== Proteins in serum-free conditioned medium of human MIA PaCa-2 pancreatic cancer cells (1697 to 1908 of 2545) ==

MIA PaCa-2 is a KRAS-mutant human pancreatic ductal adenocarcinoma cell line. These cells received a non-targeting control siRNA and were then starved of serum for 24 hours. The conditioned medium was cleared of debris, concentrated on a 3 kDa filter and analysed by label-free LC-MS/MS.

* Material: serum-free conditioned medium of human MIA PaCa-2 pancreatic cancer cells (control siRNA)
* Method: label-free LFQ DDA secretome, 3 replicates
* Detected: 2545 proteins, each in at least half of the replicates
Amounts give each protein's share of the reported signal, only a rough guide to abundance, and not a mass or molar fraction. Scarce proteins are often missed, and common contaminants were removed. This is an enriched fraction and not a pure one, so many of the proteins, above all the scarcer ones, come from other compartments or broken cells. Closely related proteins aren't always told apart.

* RABGAP1, Rab GTPase-activating protein 1 — 23 ppm, annotated in: cytoplasm and cytosol
* U2SURP, U2 snRNP-associated SURP motif-containing protein — 23 ppm, annotated in: nucleus
* LRRFIP2, Leucine-rich repeat flightless-interacting protein 2 — 23 ppm
* GTPBP4, GTP-binding protein 4 — 23 ppm, annotated in: nucleus and nucleolus
* MTDH, Protein LYRIC — 23 ppm, annotated in: endoplasmic reticulum and nucleus
* AGFG1, Arf-GAP domain and FG repeat-containing protein 1 — 23 ppm, annotated in: nucleus and cytoplasmic vesicle
* PM20D2, Xaa-Arg dipeptidase — 23 ppm
* ECE1, Endothelin-converting enzyme 1 — 22 ppm, annotated in: cell membrane
* KIF2A, Kinesin-like protein KIF2A — 22 ppm, annotated in: cytoplasm and cytoskeleton
* RAPH1, Ras-associated and pleckstrin homology domains-containing protein 1 — 22 ppm, annotated in: cell membrane and cell projection
* WDR18, WD repeat-containing protein 18 — 22 ppm, annotated in: nucleus and nucleolus
* PSG9, Pregnancy-specific beta-1-glycoprotein 9 — 22 ppm, annotated in: secreted
* BRK1, Protein BRICK1 — 22 ppm, annotated in: cytoplasm and cytoskeleton
* MANEAL, Glycoprotein endo-alpha-1,2-mannosidase-like protein — 22 ppm, annotated in: Golgi
* TRMT1, tRNA (guanine(26)-N(2))-dimethyltransferase — 22 ppm, annotated in: mitochondrion and nucleus
* COPZ1, Coatomer subunit zeta-1 — 22 ppm, annotated in: cytoplasm and Golgi
* NLE1, Notchless protein homolog 1 — 22 ppm, annotated in: nucleus and nucleolus
* CCDC6, Coiled-coil domain-containing protein 6 — 22 ppm, annotated in: cytoplasm and cytoskeleton
* UBQLN2, Ubiquilin-2 — 22 ppm, annotated in: cytoplasm and nucleus
* UTP14A, U3 small nucleolar RNA-associated protein 14 homolog A — 22 ppm, annotated in: nucleus and nucleolus
* CLNS1A, Methylosome subunit pICln — 22 ppm, annotated in: cytoplasm and cytosol
* CTBP2, C-terminal-binding protein 2 — 22 ppm, annotated in: nucleus and synapse
* CUL2, Cullin-2 — 22 ppm, annotated in: nucleus
* LZIC, Protein LZIC — 22 ppm
* RABGGTB, Geranylgeranyl transferase type-2 subunit beta — 22 ppm
* SAP30BP, SAP30-binding protein — 22 ppm, annotated in: nucleus
* CD2AP, CD2-associated protein — 22 ppm, annotated in: cytoplasm and cytoskeleton
* LIF, Leukemia inhibitory factor — 22 ppm, annotated in: secreted
* RPL38, Large ribosomal subunit protein eL38 — 22 ppm, annotated in: cytoplasm
* SEC16A, Protein transport protein Sec16A — 22 ppm, annotated in: endoplasmic reticulum and Golgi
* EIF2B3, Translation initiation factor eIF2B subunit gamma — 22 ppm, annotated in: cytoplasm and cytosol
* DHX36, ATP-dependent DNA/RNA helicase DHX36 — 22 ppm, annotated in: nucleus and cytoplasm
* ROCK2, Rho-associated protein kinase 2 — 22 ppm, annotated in: cytoplasm and cell membrane
* SHC1, SHC-transforming protein 1 — 22 ppm, annotated in: cytoplasm and cell junction
* USP9X, Ubiquitin carboxyl-terminal hydrolase 9X — 22 ppm, annotated in: cytoplasm and cytosol
* FTSJ3, pre-rRNA 2'-O-ribose RNA methyltransferase FTSJ3 — 22 ppm, annotated in: nucleus and nucleolus
* BCAT2, Branched-chain-amino-acid aminotransferase, mitochondrial — 21 ppm, annotated in: mitochondrion
* COL3A1, Collagen alpha-1(III) chain — 21 ppm, annotated in: secreted and extracellular space
* ANXA5, Annexin A5 — 21 ppm
* DLG1, Disks large homolog 1 — 21 ppm, annotated in: cell membrane and basolateral cell membrane
* GPHN, Gephyrin — 21 ppm, annotated in: postsynaptic cell membrane and cell membrane
* SQSTM1, Sequestosome-1 — 21 ppm, annotated in: cytoplasmic vesicle and autophagosome
* WNK1, Serine/threonine-protein kinase WNK1 — 21 ppm, annotated in: cytoplasm and nucleus
* PHLDB2, Pleckstrin homology-like domain family B member 2 — 21 ppm, annotated in: cytoplasm and cell cortex
* MIX23, Protein MIX23 — 21 ppm
* TERF2IP, Telomeric repeat-binding factor 2-interacting protein 1 — 21 ppm, annotated in: nucleus and cytoplasm
* UBA6, Ubiquitin-like modifier-activating enzyme 6 — 21 ppm
* ERRFI1, ERBB receptor feedback inhibitor 1 — 21 ppm, annotated in: cytoplasm and cell membrane
* ZC3H18, Zinc finger CCCH domain-containing protein 18 — 21 ppm, annotated in: nucleus
* MAD1L1, Mitotic spindle assembly checkpoint protein MAD1 — 21 ppm, annotated in: nucleus and chromosome
* METAP1, Methionine aminopeptidase 1 — 21 ppm, annotated in: cytoplasm
* CHMP5, Charged multivesicular body protein 5 — 21 ppm, annotated in: cytoplasm and cytosol
* SNCG, Gamma-synuclein — 21 ppm, annotated in: cytoplasm and perinuclear region
* CA11, Carbonic anhydrase-related protein 11 — 21 ppm, annotated in: secreted
* ITGB1, Integrin beta-1 — 21 ppm, annotated in: cell membrane and cell projection
* WDHD1, WD repeat and HMG-box DNA-binding protein 1 — 21 ppm, annotated in: nucleus and nucleoplasm
* ARHGAP1, Rho GTPase-activating protein 1 — 21 ppm, annotated in: cytoplasm
* PSMG4, Proteasome assembly chaperone 4 — 21 ppm
* CRELD2, Protein disulfide isomerase CRELD2 — 21 ppm, annotated in: endoplasmic reticulum
* CXCL16, C-X-C motif chemokine 16 — 21 ppm, annotated in: cell membrane and secreted
* MIA3, Transport and Golgi organization protein 1 homolog — 21 ppm, annotated in: endoplasmic reticulum
* NUP214, Nuclear pore complex protein Nup214 — 21 ppm, annotated in: nucleus and nuclear pore complex
* LSM6, U6 snRNA-associated Sm-like protein LSm6 — 21 ppm, annotated in: cytoplasm and nucleus
* DHX29, ATP-dependent RNA helicase DHX29 — 21 ppm, annotated in: cytoplasm
* ATP5PF, ATP synthase peripheral stalk subunit F6, mitochondrial — 21 ppm, annotated in: mitochondrion
* IL6ST, Interleukin-6 receptor subunit beta — 21 ppm, annotated in: cell membrane and secreted
* PNPO, Pyridoxine-5'-phosphate oxidase — 21 ppm
* MPHOSPH10, U3 small nucleolar ribonucleoprotein protein MPP10 — 21 ppm, annotated in: nucleus and nucleolus
* STAMBP, STAM-binding protein — 21 ppm, annotated in: nucleus and membrane
* RPL13A/RPL13AP3, Large ribosomal subunit protein uL13 — 20 ppm, annotated in: cytoplasm
* CHMP4A, Charged multivesicular body protein 4a — 20 ppm, annotated in: cytoplasmic vesicle membrane and late endosome membrane
* XRCC1, DNA repair protein XRCC1 — 20 ppm, annotated in: nucleus and chromosome
* SIRPA/SIRPB1, Tyrosine-protein phosphatase non-receptor type substrate 1 — 20 ppm, annotated in: membrane
* RAB5C/RAB5B/RAB5A, Ras-related protein Rab-5C — 20 ppm, annotated in: cell membrane and early endosome membrane
* DOHH, Deoxyhypusine hydroxylase — 20 ppm
* CCDC50, Coiled-coil domain-containing protein 50 — 20 ppm, annotated in: cytoplasm
* LEO1, RNA polymerase-associated protein LEO1 — 20 ppm, annotated in: nucleus
* CLN5, Bis(monoacylglycero)phosphate synthase CLN5 — 20 ppm, annotated in: lysosome and membrane
* PGRMC1, Membrane-associated progesterone receptor component 1 — 20 ppm, annotated in: microsome membrane and smooth endoplasmic reticulum membrane
* NHP2, H/ACA ribonucleoprotein complex subunit 2 — 20 ppm, annotated in: nucleus and nucleolus
* COMP, Cartilage oligomeric matrix protein — 20 ppm, annotated in: secreted and extracellular space
* PPME1, Protein phosphatase methylesterase 1 — 20 ppm
* ENTPD6, Ectonucleoside triphosphate diphosphohydrolase 6 — 20 ppm, annotated in: Golgi and secreted
* C5orf22, UPF0489 protein C5orf22 — 20 ppm
* IMPDH1, Inosine-5'-monophosphate dehydrogenase 1 — 20 ppm, annotated in: cytoplasm and nucleus
* RAB6A/RAB6B, Ras-related protein Rab-6A — 20 ppm, annotated in: Golgi and cytoplasmic vesicle
* TRMT61A, tRNA (adenine(58)-N(1))-methyltransferase catalytic subunit TRMT61A — 20 ppm, annotated in: nucleus
* LARP4, La-related protein 4 — 20 ppm, annotated in: cytoplasm and stress granule
* PPT2, Lysosomal thioesterase PPT2 — 20 ppm
* FBL, rRNA 2'-O-methyltransferase fibrillarin — 20 ppm, annotated in: nucleus and nucleolus
* NT5C2, Cytosolic purine 5'-nucleotidase — 20 ppm, annotated in: cytoplasm and cytosol
* POLR2G, DNA-directed RNA polymerase II subunit RPB7 — 20 ppm, annotated in: nucleus
* CDKN2AIPNL, CDKN2AIP N-terminal-like protein — 20 ppm
* DR1, Protein Dr1 — 20 ppm, annotated in: nucleus
* ZNF428, Zinc finger protein 428 — 20 ppm
* YBX3, Y-box-binding protein 3 — 20 ppm, annotated in: cytoplasm and nucleus
* TGFB1, Transforming growth factor beta-1 proprotein — 20 ppm, annotated in: secreted and extracellular space
* PPP4R3A, Serine/threonine-protein phosphatase 4 regulatory subunit 3A — 20 ppm, annotated in: cytoplasm and cytoskeleton
* BAIAP2, BAR/IMD domain-containing adapter protein 2 — 20 ppm, annotated in: cytoplasm and membrane
* ATP6V1F, V-type proton ATPase subunit F — 20 ppm, annotated in: cytoplasmic vesicle and secretory vesicle
* FAU, Ubiquitin-like FUBI-ribosomal protein eS30 fusion protein — 20 ppm, annotated in: cytoplasm and nucleus
* RBM17, Splicing factor 45 — 20 ppm, annotated in: nucleus
* TNKS1BP1, 182 kDa tankyrase-1-binding protein — 20 ppm, annotated in: nucleus and cytoplasm
* ZC3HAV1, Zinc finger CCCH-type antiviral protein 1 — 19 ppm, annotated in: cytoplasm and nucleus
* NOTCH2, Neurogenic locus notch homolog protein 2 — 19 ppm, annotated in: cell membrane and nucleus
* RBM27, RNA-binding protein 27 — 19 ppm, annotated in: cytoplasm and nucleus
* RPL18A, Large ribosomal subunit protein eL20 — 19 ppm, annotated in: cytoplasm
* LUM, Lumican — 19 ppm, annotated in: secreted and extracellular space
* NTMT1, N-terminal Xaa-Pro-Lys N-methyltransferase 1 — 19 ppm, annotated in: nucleus
* DCAF8, DDB1- and CUL4-associated factor 8 — 19 ppm, annotated in: nucleus and cytoplasm
* CPPED1, Serine/threonine-protein phosphatase CPPED1 — 19 ppm, annotated in: cytoplasm
* PSME3IP1, PSME3-interacting protein — 19 ppm, annotated in: nucleus
* MYBBP1A, Myb-binding protein 1A — 19 ppm, annotated in: cytoplasm and nucleus
* SZRD1, SUZ RNA-binding domain-containing — 19 ppm
* C11orf54, Ester hydrolase C11orf54 — 19 ppm, annotated in: nucleus and cytoplasm
* MOB4, MOB-like protein phocein — 19 ppm, annotated in: cytoplasm and perinuclear region
* TP53, Cellular tumor antigen p53 — 19 ppm, annotated in: cytoplasm and nucleus
* PTPN1, Tyrosine-protein phosphatase non-receptor type 1 — 19 ppm, annotated in: endoplasmic reticulum
* GINS2, DNA replication complex GINS protein PSF2 — 19 ppm, annotated in: nucleus and chromosome
* ASF1A, Histone chaperone ASF1A — 19 ppm, annotated in: nucleus and chromosome
* MGAT2, Alpha-1,6-mannosyl-glycoprotein 2-beta-N-acetylglucosaminyltransferase — 19 ppm, annotated in: Golgi
* ADA, Adenosine deaminase — 19 ppm, annotated in: cell membrane and cell junction
* PAF1, RNA polymerase II-associated factor 1 homolog — 19 ppm, annotated in: nucleus
* COPS7A, COP9 signalosome complex subunit 7a — 19 ppm, annotated in: cytoplasm and nucleus
* MANEA, Glycoprotein endo-alpha-1,2-mannosidase — 19 ppm, annotated in: Golgi
* MPST, 3-mercaptopyruvate sulfurtransferase — 19 ppm, annotated in: cytoplasm and mitochondrion
* GCSH, Glycine cleavage system H protein, mitochondrial — 19 ppm, annotated in: mitochondrion
* RPS29, Small ribosomal subunit protein uS14 — 19 ppm, annotated in: cytoplasm and cytosol
* CHST14, Carbohydrate sulfotransferase 14 — 19 ppm, annotated in: Golgi
* RAP1B/RAP1BL/RAP1A, Ras-related protein Rap-1b — 19 ppm, annotated in: cell membrane and cytoplasm
* TOR3A, Torsin-3A — 19 ppm, annotated in: cytoplasm and endoplasmic reticulum
* RABIF, Guanine nucleotide exchange factor MSS4 — 19 ppm
* SPC24, Kinetochore protein Spc24 — 19 ppm, annotated in: nucleus and chromosome
* GYS1, Glycogen [starch] synthase, muscle — 19 ppm
* TRIP13, Pachytene checkpoint protein 2 homolog — 19 ppm
* STX12, Syntaxin-12 — 18 ppm, annotated in: endosome membrane and Golgi
* ASL, Argininosuccinate lyase — 18 ppm
* ARMC6, Armadillo repeat-containing protein 6 — 18 ppm
* MRTO4, mRNA turnover protein 4 homolog — 18 ppm, annotated in: nucleus and nucleolus
* RAB3GAP1, Rab3 GTPase-activating protein catalytic subunit — 18 ppm, annotated in: cytoplasm and endoplasmic reticulum
* DPYD, Dihydropyrimidine dehydrogenase [NADP(+)] — 18 ppm, annotated in: cytoplasm
* PPM1B, Protein phosphatase 1B — 18 ppm, annotated in: cytoplasm and cytosol
* FN1, Fibronectin — 18 ppm, annotated in: secreted and extracellular space
* FTO, Alpha-ketoglutarate-dependent dioxygenase FTO — 18 ppm, annotated in: nucleus and cytoplasm
* DLK2, Protein delta homolog 2 — 18 ppm, annotated in: membrane
* SEH1L, Nucleoporin SEH1 — 18 ppm, annotated in: chromosome and centromere
* MESD, LRP chaperone MESD — 18 ppm, annotated in: endoplasmic reticulum
* RAD21, Double-strand-break repair protein rad21 homolog — 18 ppm, annotated in: nucleus and chromosome
* CIAO2B, Cytosolic iron-sulfur assembly component 2B — 18 ppm, annotated in: nucleus and cytoplasm
* ATG16L1, Autophagy-related protein 16-1 — 18 ppm, annotated in: cytoplasm and preautophagosomal structure membrane
* UBL5, Ubiquitin-like protein 5 — 18 ppm, annotated in: cytoplasm and nucleus
* GATD3, Glutamine amidotransferase-like class 1 domain-containing protein 3, mitochondrial — 18 ppm, annotated in: mitochondrion
* CDC73, Parafibromin — 18 ppm, annotated in: nucleus
* ETFA, Electron transfer flavoprotein subunit alpha, mitochondrial — 18 ppm, annotated in: mitochondrion
* CRLF3, Cytokine receptor-like factor 3 — 18 ppm, annotated in: cytoplasm
* ACO1, Cytoplasmic aconitate hydratase — 18 ppm, annotated in: cytoplasm and cytosol
* CCDC25, Coiled-coil domain-containing protein 25 — 18 ppm, annotated in: cell membrane and endomembrane system
* KYAT3, Kynurenine--oxoglutarate transaminase 3 — 18 ppm
* NCAPD2, Condensin complex subunit 1 — 18 ppm, annotated in: nucleus and cytoplasm
* WBP11, WW domain-binding protein 11 — 18 ppm, annotated in: nucleus and cytoplasm
* PPA2, Inorganic pyrophosphatase 2, mitochondrial — 18 ppm, annotated in: mitochondrion
* LAMTOR5, Ragulator complex protein LAMTOR5 — 17 ppm, annotated in: lysosome and cytoplasm
* DSG2, Desmoglein-2 — 17 ppm, annotated in: cell membrane and cell junction
* PLCB3, 1-phosphatidylinositol 4,5-bisphosphate phosphodiesterase beta-3 — 17 ppm, annotated in: cytoplasm and membrane
* INTS13, Integrator complex subunit 13 — 17 ppm, annotated in: nucleus and cytoplasm
* EFNB1, Ephrin-B1 — 17 ppm, annotated in: cell membrane and membrane raft
* NCK1, SH2/SH3 adapter protein NCK1 — 17 ppm, annotated in: cytoplasm and endoplasmic reticulum
* PPP2R5D, Serine/threonine-protein phosphatase 2A 56 kDa regulatory subunit delta isoform — 17 ppm, annotated in: cytoplasm and nucleus
* GINS3, DNA replication complex GINS protein PSF3 — 17 ppm, annotated in: nucleus and chromosome
* MAN1B1, Endoplasmic reticulum mannosyl-oligosaccharide 1,2-alpha-mannosidase — 17 ppm, annotated in: endoplasmic reticulum
* ATP6V1E1/ATP6V1E2, V-type proton ATPase subunit E 1 — 17 ppm, annotated in: apical cell membrane and cytoplasmic vesicle
* KDM1A, Lysine-specific histone demethylase 1A — 17 ppm, annotated in: nucleus and chromosome
* SLC39A14, Metal cation symporter ZIP14 — 17 ppm, annotated in: cell membrane and apical cell membrane
* HSPA4L, Heat shock 70 kDa protein 4L — 17 ppm, annotated in: cytoplasm and nucleus
* CHLSN, Protein cholesin — 17 ppm, annotated in: secreted
* PFKM, ATP-dependent 6-phosphofructokinase, muscle type — 17 ppm, annotated in: cytoplasm
* CAB39, Calcium-binding protein 39 — 17 ppm, annotated in: cytoplasm
* NUP43, Nucleoporin Nup43 — 17 ppm, annotated in: chromosome and centromere
* IST1, IST1 homolog — 17 ppm, annotated in: cytoplasmic vesicle and cytoplasm
* RNF40, E3 ubiquitin-protein ligase BRE1B — 17 ppm, annotated in: nucleus
* PDCD10, Programmed cell death protein 10 — 17 ppm, annotated in: cytoplasm and Golgi
* SNX27, Sorting nexin-27 — 17 ppm, annotated in: early endosome membrane and cytoplasm
* RTF1, RNA polymerase-associated protein RTF1 homolog — 17 ppm, annotated in: nucleus and nucleoplasm
* UBE2H, Ubiquitin-conjugating enzyme E2 H — 17 ppm
* EMD, Emerin — 17 ppm, annotated in: nucleus
* OSBP, Oxysterol-binding protein 1 — 17 ppm, annotated in: cytoplasm and cytosol
* GSTM3, Glutathione S-transferase Mu 3 — 16 ppm, annotated in: cytoplasm
* ELP2, Elongator complex protein 2 — 16 ppm, annotated in: cytoplasm and nucleus
* ME2, NAD-dependent malic enzyme, mitochondrial — 16 ppm, annotated in: mitochondrion
* SEC14L2, SEC14-like protein 2 — 16 ppm, annotated in: cytoplasm and nucleus
* MRE11, Double-strand break repair protein MRE11 — 16 ppm, annotated in: nucleus and chromosome
* BCAR1, Breast cancer anti-estrogen resistance protein 1 — 16 ppm, annotated in: cell junction and focal adhesion
* NELFE, Negative elongation factor E — 16 ppm, annotated in: nucleus and chromosome
* NIFK, MKI67 FHA domain-interacting nucleolar phosphoprotein — 16 ppm, annotated in: nucleus and nucleolus
* KCMF1, E3 ubiquitin-protein ligase KCMF1 — 16 ppm, annotated in: cytoplasm and late endosome
* TRAP1, Heat shock protein 75 kDa, mitochondrial — 16 ppm, annotated in: mitochondrion
* ANTXR1, Anthrax toxin receptor 1 — 16 ppm, annotated in: cell membrane and cell projection
* CD320, CD320 antigen — 16 ppm, annotated in: cell membrane
* UNC45A, Protein unc-45 homolog A — 16 ppm, annotated in: cytoplasm and perinuclear region
* ANKHD1, Ankyrin repeat and KH domain-containing protein 1 — 16 ppm, annotated in: cytoplasm
* GOLGA3, Golgin subfamily A member 3 — 16 ppm, annotated in: cytoplasm and Golgi
* TJP1, Tight junction protein 1 — 16 ppm, annotated in: cell membrane and cell junction
* GIGYF2, GRB10-interacting GYF protein 2 — 16 ppm
* C1GALT1C1, C1GALT1-specific chaperone 1 — 16 ppm, annotated in: membrane
* REEP5, Receptor expression-enhancing protein 5 — 16 ppm, annotated in: endoplasmic reticulum and sarcoplasmic reticulum membrane
* ATG3, Ubiquitin-like-conjugating enzyme ATG3 — 16 ppm, annotated in: cytoplasm
* OGFR, Opioid growth factor receptor — 16 ppm, annotated in: cytoplasm and nucleus
* EIF2B5, Translation initiation factor eIF2B subunit epsilon — 16 ppm, annotated in: cytoplasm and cytosol
* UBE3A, Ubiquitin-protein ligase E3A — 16 ppm, annotated in: cytoplasm and nucleus
* RBBP5, Retinoblastoma-binding protein 5 — 16 ppm, annotated in: nucleus
* MACROH2A1, Core histone macro-H2A.1 — 16 ppm, annotated in: nucleus and chromosome
* YTHDF3, YTH domain-containing family protein 3 — 16 ppm, annotated in: cytoplasm and cytosol